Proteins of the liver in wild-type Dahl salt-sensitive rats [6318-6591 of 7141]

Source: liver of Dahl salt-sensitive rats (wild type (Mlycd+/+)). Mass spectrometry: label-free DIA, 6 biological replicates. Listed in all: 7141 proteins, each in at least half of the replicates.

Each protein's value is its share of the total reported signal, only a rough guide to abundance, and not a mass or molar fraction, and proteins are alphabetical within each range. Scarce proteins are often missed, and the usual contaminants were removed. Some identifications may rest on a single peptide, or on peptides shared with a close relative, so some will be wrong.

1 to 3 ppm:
symbol,accession,protein name
A0A0G2JZU8,A0A0G2JZU8,
A0A8I5ZNC2,A0A8I5ZNC2,
A0A8I5ZZV4,A0A8I5ZZV4,
A0A8I6A2T7,A0A8I6A2T7,
A0A8I6AIM7,A0A8I6AIM7,
A0A8I6ANG7,A0A8I6ANG7,
A0A8I6APA0,A0A8I6APA0,
A0A8I6G1V5,A0A8I6G1V5,
Acp3,P20646,Prostatic acid phosphatase
Adat1,D4ADL5,tRNA-specific adenosine deaminase 1
Adck1,A0A8I5Y874,AarF domain-containing protein kinase 1
Ago3,F1LUS2,Protein argonaute-3
Agpat1,F7EQT9,1-acyl-sn-glycerol-3-phosphate acyltransferase
Ahsp,F7F635,Alpha hemoglobin stabilizing protein
Amz2,Q400C7,Archaemetzincin-2
Ankmy2,A0A0G2K8N6,Ankyrin repeat and MYND domain-containing protein 2
Aptx,Q8K4H4,Aprataxin
Arhgap24,Q5U2Z7,Rho GTPase-activating protein 24
Arrb2,P29067,Beta-arrestin-2
Art4,F1MA10,NAD(P)(+)--arginine ADP-ribosyltransferase
Asnsd1,D3ZWR3,Asparagine synthetase domain-containing protein 1
Atn1,P54258,Atrophin-1
Atxn1,Q63540,Ataxin-1
B1WCA3,B1WCA3,
B4galnt1,Q10468,"Beta-1,4 N-acetylgalactosaminyltransferase 1"
B5DFI4,B5DFI4,
Bcl10,Q9QYN5,B-cell lymphoma/leukemia 10
Bltp1,A0A096MJT6,Bridge-like lipid transfer protein family member 1
Btk,A0A0G2K6M9,Tyrosine-protein kinase
C10h17orf75,D3ZEJ9,Similar to human chromosome 17 open reading frame 75
C2cd5,A0A0G2K543,C2 domain-containing protein 5
C9h2orf69,G3V7A7,Similar to human chromosome 2 open reading frame 69
Ccdc117,Q5M9G5,Coiled-coil domain-containing protein 117
Ccpg1,A0A8I5ZKK0,Cell cycle progression 1
Cd101,F1M3S1,Immunoglobulin superfamily member 2
Cdh13,Q8R490,Cadherin-13
Cdk6,F1MA87,cyclin-dependent kinase
Cdkl5,A0A8I5ZVL4,Cyclin-dependent kinase-like 5
Cfap20,Q499T7,Cilia- and flagella-associated protein 20
Chsy3,M0R6S5,Hexosyltransferase
Chtop,Q498T2,Chromatin target of PRMT1 protein
Cks1b,B2RZ99,Cyclin-dependent kinases regulatory subunit
Clcn6,D4A3H5,Chloride channel protein
Coa6,A0A8I5ZL79,Cytochrome c oxidase assembly factor 6
Coil,E9PTJ1,Coilin
Col13a1,A0A0G2K2Q8,Collagen type XIII alpha 1 chain
Cradd,A0A8I6AGR2,CASP2 and RIPK1 domain containing adaptor with death domain
Cryab,P23928,Alpha-crystallin B chain
Csnk1g3,Q62763,Casein kinase I isoform gamma-3
Ctdspl2,Q5XIK8,CTD small phosphatase-like protein 2
Ctf1,Q63086,Cardiotrophin-1
Ctnnal1,D4A739,Alpha-catulin
Cttnbp2nl,D4A8X8,CTTNBP2 N-terminal like
Ctu2,Q3B7U4,Cytoplasmic tRNA 2-thiolation protein 2
Custos,Q5I034,Protein CUSTOS
Cxxc1,F7EKZ5,CXXC-type zinc finger protein 1
Dcp1a,D4AE80,5'-(N(7)-methylguanosine 5'-triphospho)-[mRNA] hydrolase
Dda1,D4AED2,DET1- and DDB1-associated protein 1
Dennd2a,D3ZLQ1,DENN domain containing 2A
Dennd3,D4A2H4,DENN domain containing 3
Dis3l,Q5U2P0,DIS3-like exonuclease 1
Dnajb14,A0A0G2JTM9,DnaJ homolog subfamily B member 14
Dnajc17,D3ZSC8,DnaJ homolog subfamily C member 17
Dock3,A0A8I6GLI7,Dedicator of cyto-kinesis 3
Dock9,Q63603,Dedicator of cytokinesis protein 9
Ehbp1l1,A0A8I5ZY32,EH domain binding protein 1-like 1
Ehmt1,A0A0G2K889,Euchromatic histone lysine methyltransferase 1
Eipr1,Q5PPK9,EARP and GARP complex-interacting protein 1
Elp6,B2RYG8,Elongator complex protein 6
Enpp2,Q64610,Autotaxin
Entr1,F1LMK3,Endosome-associated-trafficking regulator 1
Epx,D3ZSY4,Eosinophil peroxidase
Esrra,Q5QJV7,Steroid hormone receptor ERR1
Esrrg,P62510,Estrogen-related receptor gamma
Exd2,F7FEI8,Exonuclease 3'-5' domain containing 2
F6T7Z2,F6T7Z2,
Fbxw9,F1MAM1,F-box/WD repeat-containing protein 9
Fez2,P97578,Fasciculation and elongation protein zeta-2
Fiz1,A0A8I5ZTJ4,FLT3-interacting zinc finger 1
Folh1,P70627,Glutamate carboxypeptidase 2
Fut11,Q68FV3,GDP-fucose protein O-fucosyltransferase 4
Gimap8,Q4KLG2,GTPase IMAP family member 8
Gja1,P08050,Gap junction alpha-1 protein
Gna14,A0A8J8XRQ3,Guanine nucleotide-binding protein subunit alpha
Gnai1,P10824,Guanine nucleotide-binding protein G(i) subunit alpha-1
Gnptab,D3ZKE0,N-acetylglucosamine-1-phosphotransferase subunits alpha/beta
Gpatch2,A0A8I6GC35,G patch domain containing 2
Gpbp1,B1WBV9,Vasculin
Gpr107,D3ZWZ9,Protein GPR107
Gtf2e1,G3V992,General transcription factor IIE subunit 1
Gtf2h3,Q561R7,General transcription factor IIH subunit 3
Gtf3c4,A0A8I6AGY8,General transcription factor IIIC subunit 4
Hdgfl3,Q923W4,Hepatoma-derived growth factor-related protein 3
Hebp2,D3ZHC4,Heme-binding protein 2
Hspa12b,D3ZVM5,Heat shock protein family A (Hsp70) member 12B
Idua,D3ZE16,Alpha-L-iduronidase
Ifnar2,M0R8H7,Interferon alpha/beta receptor 2
Igfbp4,P21744,Insulin-like growth factor-binding protein 4
Ighv3-72l1,D4ACR1,Ig-like domain-containing protein
Immp2l,A0A8I6A7I6,Mitochondrial inner membrane protease subunit
Inpp4a,Q62784,Inositol polyphosphate-4-phosphatase type I A
Ints10,A0A0G2K8E5,Integrator complex subunit 10
Islr,B1H232,Immunoglobulin superfamily containing leucine-rich repeat protein
Jak2,Q62689,Tyrosine-protein kinase JAK2
Jmjd7,D3ZZV5,Bifunctional peptidase and (3S)-lysyl hydroxylase JMJD7
Kat8,Q5XI06,Histone acetyltransferase KAT8
Kdelr1,Q569A6,ER lumen protein-retaining receptor 1
Kif3b,D3ZI07,Kinesin-like protein
Kifap3,A0A8I5ZXB9,Kinesin-associated protein 3
Klhdc10,Q5U3Y0,Kelch domain-containing protein 10
Lamb1,D3ZQN7,Laminin subunit beta-1
Leng8,A0A8I6GKE0,Leukocyte receptor cluster member 8
Lin54,Q641Z1,Protein lin-54 homolog
LOC102546572,F1LWS7,Zinc finger protein 709-like
LOC120101643,F1LXN6,Sodium/nucleoside cotransporter
Lrrc8c,Q498T9,Volume-regulated anion channel subunit LRRC8C
Lysmd1,Q5HZA4,LysM and putative peptidoglycan-binding domain-containing protein 1
Lysmd3,Q5M836,LysM and putative peptidoglycan-binding domain-containing protein 3
Mageb10,A0A0G2K397,MAGE family member B10
Mapt,P19332,Microtubule-associated protein tau
Marcksl1,Q9EPH2,MARCKS-related protein
Mbd4,A0A8I6AH85,Methyl-CpG-binding domain protein 4
Med14,D4A020,Mediator of RNA polymerase II transcription subunit 14
Med22,A0JPN6,Mediator of RNA polymerase II transcription subunit 22
Mettl22,D3Z9R2,"Methyltransferase 22, Kin17 lysine"
Mfsd10,D3ZD83,Major facilitator superfamily domain containing 10
Mgat4b,B2GV39,"Alpha-1,3-mannosyl-glycoprotein 4-beta-N-acetylglucosaminyltransferase B"
Mical3,D3ZGN7,F-actin monooxygenase
Morc3,A0A096MIX0,MORC family CW-type zinc finger 3
Mplkip,D3ZVR4,M-phase specific PLK1 interacting protein
Mpnd,A0A8J8XFB8,MPN domain containing
Mppe1,B1WC86,Metallophosphoesterase 1
Mrtfb,A0A8I6A7A3,Myocardin related transcription factor B
Msantd4,Q501L3,Myb/SANT-like DNA-binding domain-containing protein 4
Mtfr1,G3V9A7,Mitochondrial fission regulator 1
Mxra7,M0RA39,Matrix remodeling associated 7
N4bp2l2,Q66H65,NEDD4-binding protein 2-like 2
Naa40,D3ZZQ5,N-alpha-acetyltransferase 40
Nabp2,Q3SWT1,SOSS complex subunit B1
Nav1,D4A5I4,Neuron navigator 1
Ncam1,P13596,Neural cell adhesion molecule 1
Ncoa2,Q9WUI9,Nuclear receptor coactivator 2
Ncor1,Q9WUB5,Nuclear receptor corepressor 1
Ndrg1,Q6JE36,Protein NDRG1
Nfatc1,D3ZE20,Nuclear factor of activated T-cells 1
Nfkbia,Q63746,NF-kappa-B inhibitor alpha
Nfx1,D4AE50,Transcriptional repressor NF-X1
Nip7,Q9WV50,60S ribosome subunit biogenesis protein NIP7 homolog
Nostrin,Q5I0D6,Nostrin
Nr2c2,P55094,Nuclear receptor subfamily 2 group C member 2
Nr2f2,O09018,COUP transcription factor 2
Nsun6,B1WC69,NOP2/Sun RNA methyltransferase 6
Nthl1,D4A4E8,Endonuclease III-like protein 1
Nudt11,D3ZYH3,Diphosphoinositol polyphosphate phosphohydrolase 3-alpha
P4ha2,A0A8I6ASK1,procollagen-proline 4-dioxygenase
Pacs2,D3ZJG4,Phosphofurin acidic cluster sorting protein 2
Paf1,Q4V886,RNA polymerase II-associated factor 1 homolog
Paxip1,D3ZSX6,PAX-interacting protein 1
Pcolce,O08628,Procollagen C-endopeptidase enhancer 1
Pdgfra,P20786,Platelet-derived growth factor receptor alpha
Pdlim4,P36202,PDZ and LIM domain protein 4
Pggt1b,P53610,Geranylgeranyl transferase type-1 subunit beta
Phf10,Q4V7A6,PHD finger protein 10
Phf8,D4AD31,Histone lysine demethylase PHF8
Pias4,B5DFF9,E3 SUMO-protein ligase PIAS4
Pip4k2a,Q9R0I8,Phosphatidylinositol 5-phosphate 4-kinase type-2 alpha
Plcb2,O89040,"1-phosphatidylinositol 4,5-bisphosphate phosphodiesterase beta-2"
Plekhg3,D3ZA21,Pleckstrin homology and RhoGEF domain containing G3
Plpp6,Q66H88,Polyisoprenoid diphosphate/phosphate phosphohydrolase PLPP6
Plscr4,G3V719,Phospholipid scramblase
Pole4,D3Z9P5,DNA polymerase epsilon subunit 4
Pomk,Q4V8A9,Protein O-mannose kinase
Ppdpf,Q5PR01,Pancreatic progenitor cell differentiation and proliferation factor
Ppl,D4A5T8,Periplakin
Prkar2b,P12369,cAMP-dependent protein kinase type II-beta regulatory subunit
Prkci,F1M7Y5,Protein kinase C iota type
Prmt9,D3ZDR5,Protein arginine N-methyltransferase 9
Prune2,Q5BJR4,Protein prune homolog 2
Ptgis,Q62969,Prostacyclin synthase
Pum3,Q562C7,Pumilio homolog 3
Q5BK47,Q5BK47,
Q5I287,Q5I287,
R3hcc1,F1LZB0,R3H domain and coiled-coil containing 1
Rabepk,Q4V8F4,Rab9 effector protein with kelch motifs
Ranbp6,D4A634,Ran-binding protein 6
Rapgef1,F1M8L9,CRK SH3-binding GNRP
Rapgef2,F1M386,Rap guanine nucleotide exchange factor 2
Rasal2,A0A8I6AI87,RAS protein activator like 2
Rassf8,D4AAU5,Ras association domain family member 8
Rbbp6,G3V953,"RB binding protein 6, ubiquitin ligase"
Rbm15b,D3ZHD6,Putative RNA-binding protein 15B
Rbms2,A0A0G2JYJ7,"RNA binding motif, single stranded interacting protein 2"
Rcor1,M0R3J8,REST corepressor 1
Rere,Q62901,Arginine-glutamic acid dipeptide repeats protein
Rnaseh1,Q5BK46,Ribonuclease H1
Rnaseh2a,Q5U209,Ribonuclease H2 subunit A
Rnf214,A0A8I6AH44,Ring finger protein 214
Rpf1,Q5RJS9,Ribosome production factor 1
Rpp38,Q497C2,Ribonuclease P/MRP 38 subunit (Human)
Rxrb,P49743,Retinoic acid receptor RXR-beta
Secisbp2,Q9QX72,Selenocysteine insertion sequence-binding protein 2
Senp3,A0A8I6AGU4,SUMO specific peptidase 3
Serpinb1a,Q4G075,Leukocyte elastase inhibitor A
Sgf29,P0C606,SAGA-associated factor 29
Sgk3,Q8R4V0,Serine/threonine-protein kinase Sgk3
Sh3tc1,D3ZLQ9,SH3 domain and tetratricopeptide repeats 1
Sipa1l1,O35412,Signal-induced proliferation-associated 1-like protein 1
Sirt1,A0A0G2JZ79,NAD-dependent protein deacetylase sirtuin-1
Slc16a10,Q91Y77,Monocarboxylate transporter 10
Slc46a1,Q5EBA8,Proton-coupled folate transporter
Slc7a6os,G3V8N8,Probable RNA polymerase II nuclear localization protein SLC7A6OS
Slc7a8,Q9WVR6,Large neutral amino acids transporter small subunit 2
Slco1a6,Q9QYE2,Solute carrier organic anion transporter family member 1A6
Smc6,A0A8I5ZKI2,Structural maintenance of chromosomes 6
Smg5,E9PU03,Nonsense-mediated mRNA decay factor
Smim12,D4ACP2,Small integral membrane protein 12
Snrk,Q63553,SNF-related serine/threonine-protein kinase
Snx19,A0A8I6ABN1,Sorting nexin-19
Soat1,O70536,Sterol O-acyltransferase 1
Specc1,A0A0G2K5D7,Sperm antigen with calponin homology and coiled-coil domains 1
Spen,F1M816,Spen family transcriptional repressor
Spout1,A0A0G2QC59,28S rRNA (uridine-N(3))-methyltransferase
St7,Q2IBD0,Suppressor of tumorigenicity 7 protein
Stn1,Q6AYD2,CST complex subunit STN1
Stxbp1,P61765,Syntaxin-binding protein 1
Surf6,F7F149,Surfeit 6
Syne3,A0A0G2K4T9,"Spectrin repeat containing, nuclear envelope family member 3"
Taf1,A0A8I6A7M0,Transcription initiation factor TFIID subunit
Taf4,A0A0G2K849,TATA-box binding protein associated factor 4
Taf7,B0BN78,TATA-box binding protein associated factor 7
Taf9,Q5BKE0,Transcription initiation factor TFIID subunit 9
Tasor,A0A8I6AIB8,Transcription activation suppressor
Tcn2,Q9R0D6,Transcobalamin-2
Tdp2,Q3T1H5,Tyrosyl-DNA phosphodiesterase 2
Tefm,Q4KM51,"Transcription elongation factor, mitochondrial"
Tent4b,A0A8I6GKZ7,Terminal nucleotidyltransferase 4B
Tepsin,G3V8Y7,AP-4 complex accessory subunit Tepsin
Terf2ip,Q5EAN7,Telomeric repeat-binding factor 2-interacting protein 1
Tlk2,A0A8I5ZZQ4,Tousled-like kinase 2
Tmed3,Q6AY25,Transmembrane emp24 domain-containing protein 3
Tmem134,D3ZF56,Transmembrane protein 134
Tmem14c,Q924P2,Transmembrane protein 14C
Tmem208,D4A266,Transmembrane protein 208
Tmem263,A0A8I6AQR3,Transmembrane protein 263
Tmem94,F1LUG5,Transmembrane protein 94
Tmub2,Q4FZV7,Transmembrane and ubiquitin-like domain-containing protein 2
Tnrc18,A0A8I6AKW0,Trinucleotide repeat-containing gene 18 protein
Traf2,B5DFH7,TNF receptor-associated factor
Triml1,D4A221,Tripartite motif family-like 1
Trio,F1M0Z1,Triple functional domain protein
Trnau1ap,Q9QZI7,tRNA selenocysteine 1-associated protein 1
Trpm3,A0A8I5ZWW2,"Transient receptor potential cation channel, subfamily M, member 3"
Tsc2,P49816,Tuberin
Tstd3,G3V8W9,Thiosulfate sulfurtransferase like domain containing 3
Tti1,D3Z854,TELO2-interacting protein 1 homolog
Tubb2b,Q3KRE8,Tubulin beta-2B chain
Tut1,Q3MHT4,Speckle targeted PIP5K1A-regulated poly(A) polymerase
Ubn1,D4A8C6,Ubinuclein 1
Uevld,A0A8I6ALM7,UEV and lactate/malate dehyrogenase domains
Usp30,D3ZPG5,Ubiquitin carboxyl-terminal hydrolase 30
Usp32,A0A8I6A5X2,Ubiquitin carboxyl-terminal hydrolase 32
Usp34,A0A8I5ZVK3,Ubiquitin carboxyl-terminal hydrolase 34
Usp45,A0A0G2K4S7,Ubiquitin carboxyl-terminal hydrolase
Uxs1,Q5PQX0,UDP-glucuronic acid decarboxylase 1
Vps8,A0A8I6AEY8,Vacuolar protein sorting-associated protein 8 homolog
Wdfy1,A0A0G2K3L8,WD repeat and FYVE domain-containing protein 1
Wdr53,D4ADI9,WD repeat domain 53
Wdr7,Q9ERH3,WD repeat-containing protein 7
Wiz,A0A8I6AH19,WIZ zinc finger
Xxylt1,D4ADL7,Xyloside xylosyltransferase 1
Zfp385b,A0A8I5Y545,Zinc finger protein 385B
Zfpm1,D4A168,"Zinc finger protein, multitype 1"
Zmym3,A0A8I6A895,Zinc finger MYM-type containing 3
Znf148,Q62806,Zinc finger protein 148